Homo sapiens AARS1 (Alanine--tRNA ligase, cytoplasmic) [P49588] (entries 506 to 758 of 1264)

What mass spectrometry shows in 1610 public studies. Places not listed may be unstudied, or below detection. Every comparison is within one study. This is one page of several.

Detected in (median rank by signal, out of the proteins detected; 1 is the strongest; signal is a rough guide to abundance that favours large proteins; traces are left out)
* OMM2.5 cells | rank 470 of 3400 (1 study)
* Mono-Mac-6 cells | rank 630 of 6000 (1 study)
* high-grade glioma | rank 480 of 3500 (2 studies, 380 to 590)
* SK-MEL-239 cells | rank 560 of 4700 (1 study)
* Huh7 xenograft tumor (Homo sapiens with Mus musculus) | rank 550 of 4400 (1 study)
* colon organoids | rank 480 of 3300 (3 studies, 240 to 870)
* T-REx-293 cells | rank 700 of 7100 (2 studies, 320 to 1100)
* HCC1937 cells | rank 530 of 4100 (1 study)
* mammary xenograft tumor (Homo sapiens with Mus musculus) | rank 750 of 8100 (1 study)
* bone marrow plasma cells | rank 590 of 4900 (2 studies, 110 to 1100)
* NCI-H838 cells | rank 470 of 3100 (1 study)
* meningioma | rank 340 of 1600 (2 studies, 240 to 430)
* limbal epithelial stem cells | rank 540 of 4100 (1 study)
* HaCaT cells | rank 420 of 2500 (9 studies, middle half 200 to 460)
* differentiated neurons | rank 480 of 3200 (1 study)
* brainstem organoids | rank 460 of 3000 (1 study)
* OCI cells | rank 460 of 2900 (1 study)
* breast cell lines | rank 420 of 2300 (1 study)
* EGI-1 cells | rank 660 of 5800 (1 study)
* testicular peritubular cells | rank 440 of 2600 (2 studies, 300 to 580)
* sensorimotor cortex | rank 500 of 3200 (1 study)
* Caki-2 cells | rank 400 of 2100 (2 studies, 390 to 410)
* Flp-In T-REx 293 cells | rank 800 of 8300 (1 study)
* platelets | rank 490 of 3100 (7 studies, 280 to 1400)
* cancer-associated fibroblasts | rank 720 of 6700 (2 studies, 140 to 1300)
* CD4+ T cells | rank 640 of 5200 (4 studies, 240 to 1800)
* HUVEC | rank 690 of 6000 (7 studies, 260 to 1000)
* frontal cortex | rank 530 of 3500 (6 studies, 160 to 640)
* HMC3 cells | rank 800 of 8100 (2 studies, 300 to 1300)
* breast | rank 580 of 4200 (4 studies, 350 to 1400)
* DAOY cells | rank 690 of 5900 (2 studies, 290 to 1100)
* microglia | rank 760 of 7200 (1 study)
* hepatic stellate cells | rank 720 of 6400 (1 study)
* occipital cortex | rank 550 of 3800 (1 study)
* NCI-H292 cells | rank 400 of 2000 (1 study)
* iPSC-derived endothelial cells | rank 740 of 6700 (1 study)
* trophectoderm stem cells | rank 490 of 3000 (1 study)
* medulla oblongata | rank 490 of 2900 (1 study)
* SK-N-SH cells (Homo sapiens with West Nile virus) | rank 510 of 3200 (1 study)
* HEK293T cells (Homo sapiens with Human immunodeficiency virus 2) | rank 260 of 820 (1 study)
* HGEK-16 gingival keratinocytes (Homo sapiens with Aggregatibacter actinomycetemcomitans) | rank 520 of 3300 (1 study)
* synovial fibroblasts | rank 580 of 4100 (2 studies, 170 to 990)
* iPSC-derived microglia | rank 630 of 4800 (4 studies, 100 to 900)
* neural stem cells | rank 840 of 8400 (2 studies, 450 to 1200)
* JHOC-5 cells | rank 760 of 6900 (2 studies, 620 to 910)
* HT-29 cells | rank 780 of 7100 (6 studies, 140 to 1800)
* HFF-1 cells (Homo sapiens with Human betaherpesvirus 5) | rank 660 of 5100 (1 study)
* HFF cells infected with parasites (Toxoplasma gondii with Homo sapiens) | rank 590 of 4000 (1 study)
* SK-N-SH cells (Homo sapiens with Japanese encephalitis virus) | rank 520 of 3200 (1 study)
* middle temporal gyrus | rank 530 of 3200 (1 study)
* DLD-1 cells | rank 610 of 4200 (8 studies, middle half 530 to 760)
* cardiac microtissue | rank 540 of 3300 (1 study)
* hCMEC/D3 cells | rank 700 of 5500 (2 studies, 250 to 1200)
* colorectal tumor | rank 600 of 4000 (5 studies, 480 to 1100)
* CD34+ bone marrow cells | rank 600 of 4100 (1 study)
* HGEK-16 gingival keratinocytes (Homo sapiens with Aggregatibacter aphrophilus) | rank 550 of 3300 (1 study)
* iPSC-derived macrophages | rank 640 of 4500 (4 studies, 350 to 1300)
* OE19 cells | rank 540 of 3200 (1 study)
* LUHMES cells | rank 660 of 4700 (2 studies, 400 to 910)
* brain endothelial cells | rank 890 of 8500 (1 study)
* bronchial epithelial cells | rank 580 of 3700 (3 studies, 400 to 1200)
* liver spheroids | rank 580 of 3600 (2 studies, 340 to 820)
* mitral valve | rank 520 of 3000 (1 study)
* neural progenitor cells | rank 610 of 4000 (6 studies, 110 to 1000)
* LGG275 astrocytoma cells | rank 710 of 5300 (1 study)
* soleus muscle | rank 670 of 4700 (2 studies, 640 to 690)
* CD4+ CAR-T cells | rank 700 of 5100 (1 study)
* SNU-475 cells | rank 310 of 1000 (1 study)
* MCF10A cells | rank 570 of 3400 (11 studies, middle half 300 to 920)
* H292 cells | rank 400 of 1700 (1 study)
* HSB-2 cells | rank 560 of 3300 (1 study)
* peripheral blood mononuclear cells | rank 760 of 5900 (5 studies, 380 to 1300)
* peripheral blood leukemia cells | rank 740 of 5600 (3 studies, 640 to 890)
* HCC38 cells | rank 310 of 960 (1 study)
* iPSC-derived cardiomyocytes | rank 670 of 4600 (8 studies, middle half 580 to 840)
* motor cortex | rank 550 of 3000 (1 study)
* naive T cells | rank 730 of 5400 (1 study)
* HMEC-1 cells | rank 580 of 3300 (1 study)
* right atrium | rank 720 of 5200 (2 studies, 590 to 860)
* parietal cortex | rank 610 of 3700 (1 study)
* SU-DIPGXIII cells | rank 510 of 2600 (1 study)
* 143B cells | rank 680 of 4500 (1 study)
* olfactory mucosa | rank 580 of 3300 (1 study)
* WI-38 cells | rank 510 of 2500 (1 study)
* VCaP cells | rank 810 of 6300 (2 studies, 510 to 1100)
* SUP-T1 cells | rank 530 of 2700 (2 studies, 350 to 710)
* small airway | rank 520 of 2600 (1 study)
* HPB-ALL cells | rank 580 of 3200 (1 study)
* substantia nigra | rank 580 of 3200 (4 studies, 350 to 860)
* prostate cancer cells | rank 690 of 4500 (4 studies, 420 to 1100)
* tumor interstitial fluid | rank 380 of 1400 (2 studies, 170 to 600)
* colon mucosa | rank 630 of 3700 (4 studies, 620 to 680)
* QH cells | rank 620 of 3500 (1 study)
* temporal lobe | rank 640 of 3800 (1 study)
* astrocytes (Homo sapiens with Human immunodeficiency virus 1 with Severe acute respiratory syndrome coronavirus 2) | rank 780 of 5600 (1 study)
* lung endothelial cells | rank 970 of 8500 (1 study)
* liver | rank 720 of 4700 (21 studies, middle half 540 to 940)
* liver metastasis | rank 880 of 7000 (1 study)
* T cells | rank 650 of 3700 (7 studies, 180 to 1000)
* circulating osteoprogenitor cells | rank 570 of 2900 (1 study)
* 3D intestinal model (Homo sapiens with Entamoeba histolytica) | rank 370 of 1200 (1 study)
* endothelial colony forming cells | rank 970 of 8300 (1 study)
* head and neck squamous cell carcinoma tumor | rank 1000 of 9200 (1 study)
* kidney cortex | rank 600 of 3100 (3 studies, 560 to 640)
* IMR-90 cells | rank 930 of 7500 (1 study)
* memory T cells | rank 800 of 5500 (1 study)
* HEK293A cells | rank 710 of 4400 (1 study)
* Purkinje cells | rank 630 of 3400 (1 study)
* astrocytes | rank 680 of 4000 (3 studies, 240 to 870)
* epithelium overlying fibroblastic foci | rank 540 of 2500 (1 study)
* intrahepatic cholangiocarcinoma cell lines | rank 560 of 2700 (1 study)
* sperm | rank 630 of 3300 (8 studies, middle half 450 to 780)
* liver endothelial cells | rank 1000 of 8400 (1 study)
* C-33 A cells | rank 400 of 1400 (1 study)
* aortic smooth muscle cells | rank 790 of 5300 (1 study)
* granulosa cells | rank 690 of 4000 (4 studies, 320 to 1200)
* MM6 cells | rank 840 of 5900 (1 study)
* kidney endothelial cells | rank 1000 of 8500 (1 study)
* 3D intestinal model | rank 360 of 1100 (1 study)
* HGEK-16 gingival keratinocytes | rank 620 of 3100 (1 study)
* HFF-1 cells (Homo sapiens with Monkeypox virus) | rank 610 of 3000 (1 study)
* blood outgrowth endothelial cells | rank 1000 of 8300 (1 study)
* valve interstitial cells | rank 970 of 7600 (1 study)
* H460 cells | rank 770 of 4800 (2 studies, 79 to 1500)
* jejunal enteroids | rank 920 of 6700 (1 study)
* MDA-MB-415 cells | rank 710 of 4000 (1 study)
* H1975 cells | rank 620 of 3000 (1 study)
* embryo | rank 390 of 1200 (1 study)
* HFF-1 cells | rank 770 of 4700 (4 studies, 430 to 1100)
* AML cells | rank 860 of 5800 (4 studies, 66 to 1400)
* brain organoids (Homo sapiens with Oropouche virus) | rank 820 of 5200 (1 study)
* macrophages | rank 680 of 3600 (2 studies, 650 to 710)
* PANC-1 and stellate cell co-culture | rank 530 of 2200 (1 study)
* hTERT-BJ-5ta fibroblasts | rank 550 of 2300 (1 study)
* adipose tissue mast cells | rank 620 of 3000 (1 study)
* hepatocytes | rank 680 of 3500 (7 studies, 260 to 1100)
* SNU-387 cells | rank 910 of 6300 (2 studies, 890 to 930)
* colorectal adenoma | rank 820 of 5200 (2 studies, 620 to 1000)
* mobilized peripheral blood CD34+ cells | rank 1000 of 8300 (1 study)
* intestinal organoid monolayers (Homo sapiens with microbial community) | rank 910 of 6300 (1 study)
* breast tumor | rank 700 of 3700 (8 studies, middle half 440 to 770)
* adipose-derived stem cells | rank 640 of 3100 (1 study)
* blood | rank 540 of 2200 (2 studies, 520 to 560)
* colon submucosa/wall | rank 630 of 3000 (1 study)
* cortical neurons | rank 540 of 2200 (1 study)
* endometrial organoids | rank 380 of 1100 (1 study)
* left atrium | rank 840 of 5300 (1 study)
* SK-N-SH cells | rank 670 of 3300 (1 study)
* conventional CD4+ T cells | rank 630 of 3000 (1 study)
* SK-BR-3 cells | rank 870 of 5600 (3 studies, 430 to 2500)
* SU.86.86 cells | rank 1000 of 7900 (1 study)
* HGEK-16 gingival keratinocytes (Homo sapiens with Aggregatibacter aphrophilus with Aggregatibacter actinomycetemcomitans) | rank 670 of 3300 (1 study)
* pancreatic ductal adenocarcinoma xenograft (Homo sapiens with Mus musculus) | rank 620 of 2800 (1 study)
* urinary bladder | rank 650 of 3100 (2 studies, 430 to 860)
* NCM460 cells | rank 430 of 1300 (1 study)
* IGROV1 cells | rank 850 of 5200 (1 study)
* cerebellar cortex | rank 460 of 1500 (1 study)
* cardiac endothelial cells | rank 1100 of 8400 (1 study)
* mural thrombus | rank 490 of 1700 (1 study)
* primary hepatocytes | rank 830 of 4900 (3 studies, 760 to 990)
* colon goblet cells | rank 980 of 6800 (1 study)
* prefrontal cortex | rank 480 of 1600 (3 studies, 120 to 630)
* 786-O cells | rank 480 of 1600 (3 studies, 340 to 480)
* CaOV3 cells | rank 850 of 5000 (1 study)
* colon | rank 780 of 4300 (9 studies, middle half 580 to 990)
* amygdala | rank 500 of 1700 (1 study)
* CHLA-266 cells | rank 630 of 2700 (1 study)
* skin mast cells | rank 660 of 2900 (1 study)
* oocytes | rank 530 of 1900 (1 study)
* ileum | rank 730 of 3500 (1 study)
* dentate gyrus | rank 860 of 4900 (1 study)
* iPSC-derived midbrain dopaminergic neurons | rank 1000 of 6800 (2 studies, 620 to 1400)
* monocyte-derived macrophages | rank 810 of 4300 (9 studies, middle half 560 to 1700)
* ascending colon | rank 590 of 2300 (1 study)
* umbilical vein endothelial cells | rank 800 of 4100 (6 studies, 78 to 1100)
* peripheral blood AML blasts | rank 920 of 5500 (1 study)
* prostate | rank 630 of 2500 (4 studies, 370 to 1300)
* ES-2 cells | rank 870 of 4800 (1 study)
* vertebral bone marrow | rank 350 of 760 (1 study)
* thymus | rank 700 of 3100 (1 study)
* double-positive cells | rank 960 of 5800 (1 study)
* SF188 cells | rank 670 of 2800 (1 study)
* HEK293T cells (Homo sapiens with Human immunodeficiency virus 1) | rank 360 of 800 (1 study)
* adrenal gland | rank 1000 of 6300 (3 studies, 990 to 1100)
* BEAS-2B cells | rank 650 of 2500 (3 studies, 220 to 670)
* placental villi | rank 740 of 3200 (1 study)
* KURAMOCHI cells | rank 930 of 5100 (1 study)
* OMM2.3 cells | rank 750 of 3300 (1 study)
* iris | rank 700 of 2800 (1 study)
* H1944 cells | rank 680 of 2700 (1 study)
* brain parenchyma | rank 320 of 570 (1 study)
* NCI-H23 cells | rank 980 of 5400 (2 studies, 660 to 1300)
* skin dermal-epidermal junction | rank 400 of 920 (1 study)
* myospheres | rank 660 of 2500 (1 study)
* fibroblastic foci | rank 600 of 2000 (2 studies, 590 to 600)
* lung | rank 760 of 3200 (10 studies, middle half 530 to 860)
* CD8+ T cells | rank 650 of 2400 (4 studies, 370 to 1200)
* pancreatic ductal adenocarcinoma cells | rank 510 of 1400 (1 study)
* bone marrow leukemic blasts | rank 630 of 2200 (1 study)
* placental villi (Homo sapiens with Zika virus) | rank 770 of 3200 (1 study)
* infrarenal aorta | rank 660 of 2300 (1 study)
* cardiac fibroblasts | rank 780 of 3200 (2 studies, 400 to 1200)
* transplanted colon organoids | rank 940 of 4700 (1 study)
* coronary artery endothelial cells | rank 860 of 3900 (4 studies, 340 to 1600)
* articular chondrocytes | rank 870 of 4000 (2 studies, 340 to 1400)
* AGS cells | rank 1000 of 5300 (3 studies, 850 to 1200)
* tear fluid | rank 770 of 3000 (5 studies, 310 to 1000)
* pancreatic tumor epithelium | rank 800 of 3200 (1 study)
* pancreatic tumor stroma | rank 630 of 1900 (1 study)
* RT-112 cells | rank 730 of 2600 (2 studies, 590 to 880)
* leukemic stem/progenitor cells | rank 1300 of 7800 (1 study)
* intermediate monocytes | rank 930 of 4100 (1 study)
* neurons | rank 1100 of 5800 (1 study)
* thrombus | rank 620 of 1800 (2 studies, 460 to 780)
* mature monocyte-derived dendritic cells | rank 910 of 3800 (1 study)
* endometrium | rank 930 of 4000 (1 study)
* regulatory T cells | rank 830 of 3100 (1 study)
* CD3+ T cells | rank 830 of 3100 (1 study)
* cardiac organoids | rank 1100 of 5200 (2 studies)
* esophageal epithelium | rank 750 of 2500 (1 study)
* adrenal medulla | rank 740 of 2400 (1 study)
* organotypic epidermis | rank 1200 of 6700 (1 study)
* mature monocyte-derived dendritic cells (Homo sapiens with human herpesvirus 1) | rank 920 of 3800 (1 study)
* skin | rank 880 of 3400 (10 studies, middle half 820 to 910)
* meninges | rank 790 of 2800 (2 studies, 550 to 1000)
* bile | rank 690 of 2000 (2 studies, 620 to 760)
* germinal vesicle oocytes | rank 1200 of 6000 (1 study)
* thyroid gland | rank 970 of 4000 (3 studies, 690 to 1200)
* mature monocyte-derived dendritic cells (Homo sapiens with human herpesvirus 2) | rank 960 of 3800 (1 study)
* esophagus | rank 820 of 2800 (6 studies, 100 to 1300)
* monocyte-derived mature dendritic cells | rank 970 of 3900 (1 study)
* vertebra | rank 1200 of 5700 (1 study)
* placenta | rank 720 of 2100 (2 studies, 250 to 1200)
* monocyte-derived mature dendritic cells (Homo sapiens with Human alphaherpesvirus 2) | rank 990 of 3900 (1 study)
* MEG-01 cells | rank 1400 of 7300 (2 studies, 720 to 2000)
* oral squamous cell carcinoma | rank 1100 of 4600 (1 study)
* epidermal keratinocytes | rank 870 of 2900 (3 studies, 590 to 1200)
* neutrophils | rank 870 of 2900 (5 studies, 160 to 1700)
* sonicate fluid | rank 840 of 2700 (1 study)
* alveoli | rank 610 of 1400 (1 study)
* pheochromocytoma cells | rank 980 of 3600 (1 study)
* kidney | rank 920 of 3200 (7 studies, 610 to 1700)
* monocyte-derived mature dendritic cells (Homo sapiens with Human alphaherpesvirus 1) | rank 1000 of 3900 (1 study)
* HD-MB03 cells | rank 1100 of 4300 (2 studies, 980 to 1200)
* anus | rank 830 of 2600 (1 study)
* hepatocyte spheroids | rank 940 of 3200 (3 studies, 480 to 990)
* NIH:OVCAR-3 cells | rank 1200 of 4900 (1 study)
* KM12 cells | rank 1200 of 5500 (2 studies, 160 to 2300)
* aortic valve | rank 1000 of 3800 (1 study)
* air-liquid interface bronchial epithelial cultures (Homo sapiens with Rhinovirus C) | rank 740 of 1900 (1 study)
* umbilical cord blood | rank 800 of 2200 (1 study)
* carotid artery | rank 790 of 2200 (1 study)
* thoracic aorta | rank 1400 of 6800 (1 study)